== 60S acidic ribosomal protein, putative (Tc00.1047053510823.70), Trypanosoma cruzi ==

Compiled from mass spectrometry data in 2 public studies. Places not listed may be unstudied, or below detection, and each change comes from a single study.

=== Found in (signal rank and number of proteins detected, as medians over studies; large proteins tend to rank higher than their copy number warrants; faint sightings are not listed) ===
* cultured cells	no. 46 of 1900 (1 study)
* cultured cells	no. 57 of 1900 (1 study)
* epimastigotes	no. 1100 of 7500 (1 study)
* amastigotes	no. 900 of 4700 (1 study)
* trypomastigotes	no. 1100 of 3400 (1 study)